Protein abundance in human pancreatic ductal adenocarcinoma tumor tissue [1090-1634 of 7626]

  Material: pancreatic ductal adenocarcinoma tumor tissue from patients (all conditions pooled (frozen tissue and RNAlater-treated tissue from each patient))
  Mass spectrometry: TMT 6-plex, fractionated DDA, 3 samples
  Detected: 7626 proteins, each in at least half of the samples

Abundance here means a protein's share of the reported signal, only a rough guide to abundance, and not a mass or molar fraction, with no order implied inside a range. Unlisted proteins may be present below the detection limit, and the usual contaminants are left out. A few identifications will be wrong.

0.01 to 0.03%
ABCF1 (ATP-binding cassette sub-family F member 1); ABHD10 (Palmitoyl-protein thioesterase ABHD10, mitochondrial); ABHD14B (Putative protein-lysine deacylase ABHD14B); ACIN1 (Apoptotic chromatin condensation inducer in the nucleus); ACOT1 (Acyl-coenzyme A thioesterase 1); ACP2 (Lysosomal acid phosphatase); ACSL3 (Fatty acid CoA ligase Acsl3); AFG3L2 (Mitochondrial inner membrane m-AAA protease component AFG3L2); AGL (Glycogen debranching enzyme); AGO2 (Protein argonaute-2); AGPS (Alkyldihydroxyacetonephosphate synthase, peroxisomal); AHCYL1 (S-adenosylhomocysteine hydrolase-like protein 1); AIMP1 (Aminoacyl tRNA synthase complex-interacting multifunctional protein 1); AIP (AH receptor-interacting protein); AK1 (Adenylate kinase isoenzyme 1); AKAP9 (A-kinase anchor protein 9); AKR1C3 (Aldo-keto reductase family 1 member C3); AKR7A2 (Aflatoxin B1 aldehyde reductase member 2); ALDH9A1 (4-trimethylaminobutyraldehyde dehydrogenase); ALDOC (Fructose-bisphosphate aldolase C); AMBP (Protein AMBP); ANKFY1 (Rabankyrin-5); ANP32B (Acidic leucine-rich nuclear phosphoprotein 32 family member B).
ANXA10 (Annexin A10); ANXA7 (Annexin A7); AOX1 (Aldehyde oxidase); APEH (Acylamino-acid-releasing enzyme); API5 (Apoptosis inhibitor 5); APOD (Apolipoprotein D); APPL1 (DCC-interacting protein 13-alpha); ARF5 (ADP-ribosylation factor 5); ARF6 (ADP-ribosylation factor 6); ARFGEF1 (Brefeldin A-inhibited guanine nucleotide-exchange protein 1); ARHGAP18 (Rho GTPase-activating protein 18); ARHGEF1 (Rho guanine nucleotide exchange factor 1); ARHGEF7 (Rho guanine nucleotide exchange factor 7); ARL1 (ADP-ribosylation factor-like protein 1); ARL6IP5 (PRA1 family protein 3); ARPC1B (Actin-related protein 2/3 complex subunit 1B); ARPC5L (Actin-related protein 2/3 complex subunit 5-like protein); ASL (Argininosuccinate lyase); ASS1 (Argininosuccinate synthase); ATAD3A (ATPase family AAA domain-containing protein 3A); ATG7 (Ubiquitin-like modifier-activating enzyme ATG7); ATP6V1C1 (V-type proton ATPase subunit C 1); ATP6V1E1 (V-type proton ATPase subunit E 1).
ATP6V1H (V-type proton ATPase subunit H); BAZ1B (Tyrosine-protein kinase BAZ1B); BCAT2 (Branched-chain-amino-acid aminotransferase, mitochondrial); BCLAF1 (Bcl-2-associated transcription factor 1); BLVRB (Flavin reductase (NADPH)); BPI (Bactericidal permeability-increasing protein); BROX (BRO1 domain-containing protein BROX); BSG (Basigin); BST1 (ADP-ribosyl cyclase/cyclic ADP-ribose hydrolase 2); BZW1 (eIF5-mimic protein 2); C1QC (Complement C1q subcomponent subunit C); C1S (Complement C1s subcomponent); CA1 (Carbonic anhydrase 1); CAB39 (Calcium-binding protein 39); CACNA2D1 (Voltage-dependent calcium channel subunit alpha-2/delta-1); CACYBP (Calcyclin-binding protein); CAD (Multifunctional protein CAD); CAPRIN1 (Caprin-1); CARS1 (Cysteine--tRNA ligase, cytoplasmic); CASK (Peripheral plasma membrane protein CASK); CASP1 (Caspase-1); CAV1 (Caveolin-1); CCDC6 (Coiled-coil domain-containing protein 6).
CD109 (CD109 antigen); CD163 (Scavenger receptor cysteine-rich type 1 protein M130); CD2AP (CD2-associated protein); CD63 (CD63 antigen); CDC37 (Hsp90 co-chaperone Cdc37); CDC42BPB (Serine/threonine-protein kinase MRCK beta); CDC5L (Cell division cycle 5-like protein); CDH1 (Cadherin-1); CERS2 (Ceramide synthase 2); CFI (Complement factor I); CGN (Cingulin); CHGA (Chromogranin-A); CHMP3 (Charged multivesicular body protein 3); CHMP4B (Charged multivesicular body protein 4b); CISD2 (CDGSH iron-sulfur domain-containing protein 2); CKMT1A (Creatine kinase U-type, mitochondrial); CLINT1 (Clathrin interactor 1); CLTB (Clathrin light chain B); CNOT1 (CCR4-NOT transcription complex subunit 1); COL10A1 (Collagen alpha-1(X) chain); COL11A1 (Collagen alpha-1(XI) chain); COLGALT1 (Procollagen galactosyltransferase 1); COPE (Coatomer subunit epsilon).
COPS4 (COP9 signalosome complex subunit 4); COPZ1 (Coatomer subunit zeta-1); CORO7 (Coronin-7); COX5B (Cytochrome c oxidase subunit 5B, mitochondrial); COX6B1 (Cytochrome c oxidase subunit 6B1); COX7A2 (Cytochrome c oxidase subunit 7A2, mitochondrial); CPA3 (Mast cell carboxypeptidase A); CPE (Carboxypeptidase E); CPVL (Probable serine carboxypeptidase CPVL); CRAT (Carnitine O-acetyltransferase); CRK (Adapter molecule crk); CRKL (Crk-like protein); CRYAB (Alpha-crystallin B chain); CSDE1 (Cold shock domain-containing protein E1); CSK (Tyrosine-protein kinase CSK); CSNK2A1/CSNK2A3 (Casein kinase II subunit alpha); CSRP2 (Cysteine and glycine-rich protein 2); CSTB (Cystatin-B); CTSZ (Cathepsin Z); CUL2 (Cullin-2); CUL3 (Cullin-3); CUL5 (Cullin-5); CYB5B (Cytochrome b5 type B).
CYC1 (Cytochrome c1, heme protein, mitochondrial); CYRIB (CYFIP-related Rac1 interactor B); DAG1 (Dystroglycan 1); DAZAP1 (DAZ-associated protein 1); DBT (Lipoamide acyltransferase component of branched-chain alpha-keto acid dehydrogenase complex, mitochondrial); DDAH1 (N(G),N(G)-dimethylarginine dimethylaminohydrolase 1); DDT/DDTL (D-dopachrome decarboxylase); DDX46 (Probable ATP-dependent RNA helicase DDX46); DDX6 (Probable ATP-dependent RNA helicase DDX6); DEK (Protein DEK); DLST (Dihydrolipoyllysine-residue succinyltransferase component of 2-oxoglutarate dehydrogenase complex, mitochondrial); DNAJA2 (DnaJ homolog subfamily A member 2); DNAJC3 (DnaJ homolog subfamily C member 3); DNM1L (Dynamin-1-like protein); DNPEP (Aspartyl aminopeptidase); DOCK1 (Dedicator of cytokinesis protein 1); DOCK2 (Dedicator of cytokinesis protein 2); DPT (Dermatopontin); DPYD (Dihydropyrimidine dehydrogenase [NADP(+)]); DSC2 (Desmocollin-2); DSG2 (Desmoglein-2); DTX3L (E3 ubiquitin-protein ligase DTX3L); DUSP3 (Dual specificity protein phosphatase 3).
DYNC1I2 (Cytoplasmic dynein 1 intermediate chain 2); DYNC1LI1 (Cytoplasmic dynein 1 light intermediate chain 1); DYNLL1 (Dynein light chain 1, cytoplasmic); DYSF (Dysferlin); ECM1 (Extracellular matrix protein 1); EDF1 (Endothelial differentiation-related factor 1); EFEMP2 (EGF-containing fibulin-like extracellular matrix protein 2); EIF1 (Eukaryotic translation initiation factor 1); EIF3D (Eukaryotic translation initiation factor 3 subunit D); EIF3E (Eukaryotic translation initiation factor 3 subunit E); EIF3F (Eukaryotic translation initiation factor 3 subunit F); EIF4A3 (Eukaryotic initiation factor 4A-III); EIF4H (Eukaryotic translation initiation factor 4H); EIF5 (Eukaryotic translation initiation factor 5); EIF5B (Eukaryotic translation initiation factor 5B); ELAVL1 (ELAV-like protein 1); ELMO2 (Engulfment and cell motility protein 2); ELOB (Elongin-B); EMC1 (ER membrane protein complex subunit 1); EMD (Emerin); EMILIN2 (EMILIN-2); ENG (Endoglin); ENOPH1 (Enolase-phosphatase E1).
EPB41L1 (Band 4.1-like protein 1); EPB41L3 (Band 4.1-like protein 3); EPS15 (Epidermal growth factor receptor substrate 15); EPS15L1 (Epidermal growth factor receptor substrate 15-like 1); EPX (Eosinophil peroxidase); ERC1 (ELKS/Rab6-interacting/CAST family member 1); ERGIC1 (Endoplasmic reticulum-Golgi intermediate compartment protein 1); ERH (Enhancer of rudimentary homolog); ETF1 (Eukaryotic peptide chain release factor subunit 1); ETFDH (Electron transfer flavoprotein-ubiquinone oxidoreductase, mitochondrial); ETHE1 (Persulfide dioxygenase ETHE1, mitochondrial); EXOC1 (Exocyst complex component 1); EXOC2 (Exocyst complex component 2); EXOC4 (Exocyst complex component 4); EXOC5 (Exocyst complex component 5); FABP5 (Fatty acid-binding protein 5); FAM114A1 (Protein NOXP20); FAM162A (Protein FAM162A); FAM3C (Protein FAM3C); FARP1 (FERM, ARHGEF and pleckstrin domain-containing protein 1); FBL (rRNA 2'-O-methyltransferase fibrillarin); FHL3 (Four and a half LIM domains protein 3); FKBP2 (Peptidyl-prolyl cis-trans isomerase FKBP2).
FKBP5 (Peptidyl-prolyl cis-trans isomerase FKBP5); FLOT1 (Flotillin-1); FMNL1 (Formin-like protein 1); FMOD (Fibromodulin); FNDC3A (Fibronectin type-III domain-containing protein 3A); FNTA (Protein farnesyltransferase/geranylgeranyltransferase type-1 subunit alpha); FUCA1 (Tissue alpha-L-fucosidase); G3BP1 (Ras GTPase-activating protein-binding protein 1); GAK (Cyclin-G-associated kinase); GBA1 (Lysosomal acid glucosylceramidase); GBE1 (1,4-alpha-glucan-branching enzyme); GBF1 (Golgi-specific brefeldin A-resistance guanine nucleotide exchange factor 1); GGH (Gamma-glutamyl hydrolase); GLIPR2 (Golgi-associated plant pathogenesis-related protein 1); GLRX3 (Glutaredoxin-3); GLS (Glutaminase kidney isoform, mitochondrial); GLUL (Glutamine synthetase); GMPS (GMP synthase [glutamine-hydrolyzing]); GNA13 (Guanine nucleotide-binding protein subunit alpha-13); GNG12 (Guanine nucleotide-binding protein G(I)/G(S)/G(O) subunit gamma-12); GNPDA1 (Glucosamine-6-phosphate deaminase 1); GNS (N-acetylglucosamine-6-sulfatase); GOLM1 (Golgi membrane protein 1).
GORASP2 (Golgi reassembly-stacking protein 2); GOT1 (Aspartate aminotransferase, cytoplasmic); GPC1 (Glypican-1); GPNMB (Transmembrane glycoprotein NMB); GPX2 (Glutathione peroxidase 2); GRB2 (Growth factor receptor-bound protein 2); GRHPR (Glyoxylate reductase/hydroxypyruvate reductase); GSS (Glutathione synthetase); GSTM2 (Glutathione S-transferase Mu 2); GYG1 (Glycogenin-1); H0YC42 (Tumor protein D52); H1-10 (Histone H1.10); H1-3 (Histone H1.3); H2AX (Histone H2AX); H3-3A (Histone H3.3); HACD3 (Very-long-chain (3R)-3-hydroxyacyl-CoA dehydratase 3); HBG1 (Hemoglobin subunit gamma-1); HCFC1 (Host cell factor 1); HCLS1 (Hematopoietic lineage cell-specific protein); HDAC2 (Histone deacetylase 2); HEBP1 (Heme-binding protein 1); HINT1 (Adenosine 5'-monophosphoramidase HINT1); HIP1 (Huntingtin-interacting protein 1).
HK2 (Hexokinase-2); HK3 (Hexokinase-3); HMCN1 (Hemicentin-1); HNRNPAB (Heterogeneous nuclear ribonucleoprotein A/B); HNRNPH3 (Heterogeneous nuclear ribonucleoprotein H3); HNRNPUL1 (Heterogeneous nuclear ribonucleoprotein U-like protein 1); HPCAL1/HPCA (Hippocalcin-like protein 1); HPRT1 (Hypoxanthine-guanine phosphoribosyltransferase); HRG (Histidine-rich glycoprotein); HSDL2 (Hydroxysteroid dehydrogenase-like protein 2); HSPA12A (Heat shock 70 kDa protein 12A); HSPA2 (Heat shock-related 70 kDa protein 2); HTRA1 (Serine protease HTRA1); IDE (Insulin-degrading enzyme); IFIT3 (Interferon-induced protein with tetratricopeptide repeats 3); IFITM3/IFITM1/IFITM2 (Interferon-induced transmembrane protein 3); IGF2R (Cation-independent mannose-6-phosphate receptor); IGKV3-20 (Immunoglobulin kappa variable 3-20); IMPDH2 (Inosine-5'-monophosphate dehydrogenase 2); IPO7 (Importin-7); ISLR (Immunoglobulin superfamily containing leucine-rich repeat protein); IST1 (IST1 homolog); ITGA2 (Integrin alpha-2).
ITGA6 (Integrin alpha-6); ITGAM (Integrin alpha-M); KLC1 (Kinesin light chain 1); KYAT3 (Kynurenine--oxoglutarate transaminase 3); LAD1 (Ladinin-1); LAMA3 (Laminin subunit alpha-3); LAMB3 (Laminin subunit beta-3); LAMP2 (Lysosome-associated membrane glycoprotein 2); LAMTOR3 (Ragulator complex protein LAMTOR3); LBR (Delta(14)-sterol reductase LBR); LEMD2 (LEM domain-containing protein 2); LIN7C (Protein lin-7 homolog C); LMO7 (LIM domain only protein 7); LRRC47 (Leucine-rich repeat-containing protein 47); LRRFIP1 (Leucine-rich repeat flightless-interacting protein 1); LSP1 (Lymphocyte-specific protein 1); LUC7L2 (Putative RNA-binding protein Luc7-like 2); LXN (Latexin); MAGOH/MAGOHB (Protein mago nashi homolog); MAN2A1 (Alpha-mannosidase 2); MAP2K2 (Dual specificity mitogen-activated protein kinase kinase 2); MAT2A (S-adenosylmethionine synthase isoform type-2); MAT2B (Methionine adenosyltransferase 2 subunit beta).
MCAM (Cell surface glycoprotein MUC18); MECP2 (Methyl-CpG-binding protein 2); MFAP2 (Microfibrillar-associated protein 2); MFGE8 (Lactadherin); MMP2 (72 kDa type IV collagenase); MMP9 (Matrix metalloproteinase-9); MTCH2 (Mitochondrial carrier homolog 2); MTREX (Exosome RNA helicase MTR4); MUC5B (Mucin-5B); MX2 (Interferon-induced GTP-binding protein Mx2); MYBBP1A (Myb-binding protein 1A); MYDGF (Myeloid-derived growth factor); MYO1F (Unconventional myosin-If); MYO1G (Unconventional myosin-Ig); MYO9B (Unconventional myosin-IXb); MZB1 (Marginal zone B- and B1-cell-specific protein); NAGK (N-acetyl-D-glucosamine kinase); NAP1L1 (Nucleosome assembly protein 1-like 1); NAP1L4 (Nucleosome assembly protein 1-like 4); NCEH1 (Neutral cholesterol ester hydrolase 1); NCF2 (Neutrophil cytosol factor 2); NCLN (BOS complex subunit NCLN); NDRG1 (Protein NDRG1).
NDUFA10 (NADH dehydrogenase [ubiquinone] 1 alpha subcomplex subunit 10, mitochondrial); NDUFA4 (Cytochrome c oxidase subunit NDUFA4); NDUFS2 (NADH dehydrogenase [ubiquinone] iron-sulfur protein 2, mitochondrial); NDUFV2 (NADH dehydrogenase [ubiquinone] flavoprotein 2, mitochondrial); NFKB2 (Nuclear factor NF-kappa-B p100 subunit); NIPSNAP2 (Protein NipSnap homolog 2); NIPSNAP3A (Protein NipSnap homolog 3A); NIT2 (Omega-amidase NIT2); NMT1 (Glycylpeptide N-tetradecanoyltransferase 1); NPC2 (NPC intracellular cholesterol transporter 2); NPLOC4 (Nuclear protein localization protein 4 homolog); NQO1 (NAD(P)H dehydrogenase [quinone] 1); NUDC (Nuclear migration protein nudC); NUP155 (Nuclear pore complex protein Nup155); NUP160 (Nuclear pore complex protein Nup160); NUP205 (Nuclear pore complex protein Nup205); NUP210 (Nuclear pore membrane glycoprotein 210); OAS2 (2'-5'-oligoadenylate synthase 2); OAS3 (2'-5'-oligoadenylate synthase 3); OLFML1 (Olfactomedin-like protein 1); OPTN (Optineurin); OSBPL8 (Oxysterol-binding protein-related protein 8); OTUB1 (Ubiquitin thioesterase OTUB1).
OXSR1 (Serine/threonine-protein kinase OSR1); P3H1 (Prolyl 3-hydroxylase 1); PACSIN2 (Protein kinase C and casein kinase substrate in neurons protein 2); PAICS (Bifunctional phosphoribosylaminoimidazole carboxylase/phosphoribosylaminoimidazole succinocarboxamide synthetase); PAPSS1 (Bifunctional 3'-phosphoadenosine 5'-phosphosulfate synthase 1); PAPSS2 (Bifunctional 3'-phosphoadenosine 5'-phosphosulfate synthase 2); PARP14 (Protein mono-ADP-ribosyltransferase PARP14); PCMT1 (Protein-L-isoaspartate(D-aspartate) O-methyltransferase); PCNA (Proliferating cell nuclear antigen); PDCD4 (Programmed cell death protein 4); PDCD5 (Programmed cell death protein 5); PDGFRB (Platelet-derived growth factor receptor beta); PDHA1 (Pyruvate dehydrogenase E1 component subunit alpha, somatic form, mitochondrial); PDS5A (Sister chromatid cohesion protein PDS5 homolog A); PDS5B (Sister chromatid cohesion protein PDS5 homolog B); PDXDC1 (Pyridoxal-dependent decarboxylase domain-containing protein 1); PDXK (Pyridoxal kinase); PECAM1 (Platelet endothelial cell adhesion molecule); PGLS (6-phosphogluconolactonase); PGM3 (Phosphoacetylglucosamine mutase); PHLDB1 (Pleckstrin homology-like domain family B member 1); PHPT1 (14 kDa phosphohistidine phosphatase); PI4KA (Phosphatidylinositol 4-kinase alpha).
PIGR (Polymeric immunoglobulin receptor); PIP4K2A (Phosphatidylinositol 5-phosphate 4-kinase type-2 alpha); PITRM1 (Presequence protease, mitochondrial); PKP3 (Plakophilin-3); PLAA (Phospholipase A-2-activating protein); PLBD1 (Phospholipase B-like 1); PLOD2 (Procollagen-lysine,2-oxoglutarate 5-dioxygenase 2); PLOD3 (Multifunctional procollagen lysine hydroxylase and glycosyltransferase LH3); PMPCA (Mitochondrial-processing peptidase subunit alpha); POF1B (Protein POF1B); POLR2B (DNA-directed RNA polymerase II subunit RPB2); PPFIBP1 (Liprin-beta-1); PPIF (Peptidyl-prolyl cis-trans isomerase F, mitochondrial); PPP2CA (Serine/threonine-protein phosphatase 2A catalytic subunit alpha isoform); PPP2R2A (Serine/threonine-protein phosphatase 2A 55 kDa regulatory subunit B alpha isoform); PPP3CA (Protein phosphatase 3 catalytic subunit alpha); PPP5C (Serine/threonine-protein phosphatase 5); PPT1 (Palmitoyl-protein thioesterase 1); PRCP (Lysosomal Pro-X carboxypeptidase); PREP (Prolyl endopeptidase); PRKAA1 (5'-AMP-activated protein kinase catalytic subunit alpha-1); PRKACA (cAMP-dependent protein kinase catalytic subunit alpha); PRKG1 (cGMP-dependent protein kinase 1).
PRPF40A (Pre-mRNA-processing factor 40 homolog A); PRPF6 (Pre-mRNA-processing factor 6); PRPH (Peripherin); PRRC1 (Protein PRRC1); PRTN3 (Myeloblastin); PSIP1 (PC4 and SFRS1-interacting protein); PSMA2 (Proteasome subunit alpha type-2); PSMB1 (Proteasome subunit beta type-1); PSMD12 (26S proteasome non-ATPase regulatory subunit 12); PSMD6 (26S proteasome non-ATPase regulatory subunit 6); PSMD8 (26S proteasome non-ATPase regulatory subunit 8); PSPC1 (Paraspeckle component 1); PTGES2 (Prostaglandin E synthase 2); PTGES3 (Prostaglandin E synthase 3); PTGFRN (Prostaglandin F2 receptor negative regulator); PTK7 (Inactive tyrosine-protein kinase 7); PTPN1 (Tyrosine-protein phosphatase non-receptor type 1); PTPN23 (Tyrosine-protein phosphatase non-receptor type 23); PURA (Transcriptional activator protein Pur-alpha); RAB18 (Ras-related protein Rab-18); RAB1A (Ras-related protein Rab-1A); RAB21 (Ras-related protein Rab-21); RAB31 (Ras-related protein Rab-31).
RAB32 (Ras-related protein Rab-32); RAB3D (Ras-related protein Rab-3D); RALA (Ras-related protein Ral-A); RBBP4 (Histone-binding protein RBBP4); RBM14 (RNA-binding protein 14); RBM8A (RNA-binding protein 8A); RBP4 (Retinol-binding protein 4); RCC2 (Protein RCC2); RCN3 (Reticulocalbin-3); REG1B (Lithostathine-1-beta); RFTN1 (Raftlin); RIGI (Antiviral innate immune response receptor RIG-I); RO60 (RNA-binding protein RO60); ROCK1 (Rho-associated protein kinase 1); RPL14 (Large ribosomal subunit protein eL14); RPL18A (Large ribosomal subunit protein eL20); RPL27A (Large ribosomal subunit protein uL15); RPL35A (Large ribosomal subunit protein eL33); RPL36 (Large ribosomal subunit protein eL36); RPL38 (Large ribosomal subunit protein eL38); RPS10-NUDT3 (RPS10-NUDT3 readthrough); RPS21 (Small ribosomal subunit protein eS21); RPS23 (Small ribosomal subunit protein uS12).
RPS26/RPS26P11 (Small ribosomal subunit protein eS26); RPS6KA3 (Ribosomal protein S6 kinase alpha-3); RRAGC (Ras-related GTP-binding protein C); RUFY1 (RUN and FYVE domain-containing protein 1); S100A12 (Protein S100-A12); S100P (Protein S100-P); SACM1L (Phosphatidylinositol-3-phosphatase SAC1); SAFB (Scaffold attachment factor B1); SAMM50 (Sorting and assembly machinery component 50 homolog); SAP18 (Histone deacetylase complex subunit SAP18); SAR1B (Small COPII coat GTPase SAR1B); SARDH (Sarcosine dehydrogenase, mitochondrial); SARNP (SAP domain-containing ribonucleoprotein); SART1 (U4/U6.U5 tri-snRNP-associated protein 1); SART3 (Spliceosome associated factor 3, U4/U6 recycling protein); SBDS (Ribosome maturation protein SBDS); SCPEP1 (Retinoid-inducible serine carboxypeptidase); SCYL1 (N-terminal kinase-like protein); SEC11C (Signal peptidase complex catalytic subunit SEC11C); SEC13 (Protein SEC13 homolog); SEC16A (Protein transport protein Sec16A); SEC23B (Protein transport protein Sec23B); SEC24A (Protein transport protein Sec24A).
SEC61B (Protein transport protein Sec61 subunit beta); SEC63 (Translocation protein SEC63 homolog); SERPINA4 (Kallistatin); SERPINB9 (Serpin B9); SERPIND1 (Heparin cofactor 2); SERPINF2 (Alpha-2-antiplasmin); SF3A1 (Splicing factor 3A subunit 1); SF3A3 (Splicing factor 3A subunit 3); SFXN3 (Sideroflexin-3); SGPL1 (Sphingosine-1-phosphate lyase 1); SH3BGRL3 (SH3 domain-binding glutamic acid-rich-like protein 3); SH3GL1 (Endophilin-A2); SH3PXD2B (SH3 and PX domain-containing protein 2B); SHMT2 (Serine hydroxymethyltransferase, mitochondrial); SKIC3 (Superkiller complex protein 3); SLC25A11 (Mitochondrial 2-oxoglutarate/malate carrier protein); SLC3A2 (Amino acid transporter heavy chain SLC3A2); SLC44A1 (Choline transporter-like protein 1); SLC44A2 (Choline transporter-like protein 2); SLC4A1 (Band 3 anion transport protein); SMARCA2 (SWI/SNF-related matrix-associated actin-dependent regulator of chromatin subfamily A member 2); SMCHD1 (Structural maintenance of chromosomes flexible hinge domain-containing protein 1); SNRPA (U1 small nuclear ribonucleoprotein A).
SNX12 (Sorting nexin-12); SORBS3 (Vinexin); SPAG9 (C-Jun-amino-terminal kinase-interacting protein 4); SPATS2L (SPATS2-like protein); SPCS3 (Signal peptidase complex subunit 3); SPON1 (Spondin-1); SRM (Spermidine synthase); SRP14 (Signal recognition particle 14 kDa protein); SRP68 (Signal recognition particle subunit SRP68); SRP9 (Signal recognition particle 9 kDa protein); SRPRA (Signal recognition particle receptor subunit alpha); SRRT (Serrate RNA effector molecule homolog); SRSF6 (Serine/arginine-rich splicing factor 6); SSR4 (Translocon-associated protein subunit delta); STAT5B (Signal transducer and activator of transcription 5B); STK24 (Serine/threonine-protein kinase 24); STOML2 (Stomatin-like protein 2, mitochondrial); STRAP (Serine-threonine kinase receptor-associated protein); STT3B (Dolichyl-diphosphooligosaccharide--protein glycosyltransferase subunit STT3B); STXBP2 (Syntaxin-binding protein 2); STXBP3 (Syntaxin-binding protein 3); SULF1 (Extracellular sulfatase Sulf-1); SUN2 (SUN domain-containing protein 2).
SURF4 (Surfeit locus protein 4); SUSD2 (Sushi domain-containing protein 2); SWAP70 (Switch-associated protein 70); SYNPO (Synaptopodin); TBCA (Tubulin-specific chaperone A); TBL2 (Transducin beta-like protein 2); TBXAS1 (Thromboxane-A synthase); TCIRG1 (V-type proton ATPase 116 kDa subunit a 3); TCOF1 (Treacle protein); TES (Testin); TFRC (Transferrin receptor protein 1); THOC2 (THO complex subunit 2); THSD4 (Thrombospondin type-1 domain-containing protein 4); THUMPD1 (THUMP domain-containing protein 1); THY1 (Thy-1 membrane glycoprotein); TIMM9 (Mitochondrial import inner membrane translocase subunit Tim9); TINAGL1 (Tubulointerstitial nephritis antigen-like); TJP2 (Tight junction protein 2); TKFC (Triokinase/FMN cyclase); TM9SF3 (Transmembrane 9 superfamily member 3); TM9SF4 (Transmembrane 9 superfamily member 4); TMED4 (Transmembrane emp24 domain-containing protein 4); TMED9 (Transmembrane emp24 domain-containing protein 9).
TMEM214 (Transmembrane protein 214); TMEM97 (Sigma intracellular receptor 2); TMT1A (Thiol S-methyltransferase TMT1A); TMX1 (Thioredoxin-related transmembrane protein 1); TNKS1BP1 (182 kDa tankyrase-1-binding protein); TNS3 (Tensin-3); TOR1AIP1 (Torsin-1A-interacting protein 1); TP53BP1 (TP53-binding protein 1); TP53I3 (Quinone oxidoreductase PIG3); TPP1 (Tripeptidyl-peptidase 1); TPPP3 (Tubulin polymerization-promoting protein family member 3); TPT1 (Translationally-controlled tumor protein); TRAP1 (Heat shock protein 75 kDa, mitochondrial); TST (Thiosulfate sulfurtransferase); TXLNA (Alpha-taxilin); TXNL1 (Thioredoxin-like protein 1); U2AF2 (Splicing factor U2AF 65 kDa subunit); UBA2 (SUMO-activating enzyme subunit 2); UBE2I (SUMO-conjugating enzyme UBC9); UBTF (Nucleolar transcription factor 1); UQCRB (Cytochrome b-c1 complex subunit 7); UQCRFS1/UQCRFS1P1 (Cytochrome b-c1 complex subunit Rieske, mitochondrial); UQCRQ (Cytochrome b-c1 complex subunit 8).
USP15 (Ubiquitin carboxyl-terminal hydrolase 15); VAC14 (Protein VAC14 homolog); VAPB (Vesicle-associated membrane protein-associated protein B/C); VIL1 (Villin-1); VPS29 (Vacuolar protein sorting-associated protein 29); VPS4B (Vacuolar protein sorting-associated protein 4B); VWA1 (von Willebrand factor A domain-containing protein 1); VWA5A (von Willebrand factor A domain-containing protein 5A); WASHC4 (WASH complex subunit 4); WASHC5 (WASH complex subunit 5); WASL (Actin nucleation-promoting factor WASL); WDR11 (WD repeat-containing protein 11); XPO7 (Exportin-7); XPOT (Exportin-T); ZC3H15 (Zinc finger CCCH domain-containing protein 15); ZMPSTE24 (CAAX prenyl protease 1 homolog).